== I79_018788 (DNA topoisomerase 2), Cricetulus griseus [G3I5N5] ==

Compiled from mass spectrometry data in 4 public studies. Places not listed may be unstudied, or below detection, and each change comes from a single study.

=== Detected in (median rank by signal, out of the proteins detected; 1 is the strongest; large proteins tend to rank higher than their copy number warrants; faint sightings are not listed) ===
  CHO-K1 cells | #220 of 4400 (3 studies, 180 to 230)
  CHO-K1GS cells | #230 of 4700 (1 study)

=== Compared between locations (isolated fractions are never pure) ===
  small extracellular vesicles vs soluble host cell protein, late death phase — Cricetulus griseus CHO-K1 cells — quantified only in HCP late death (n=2)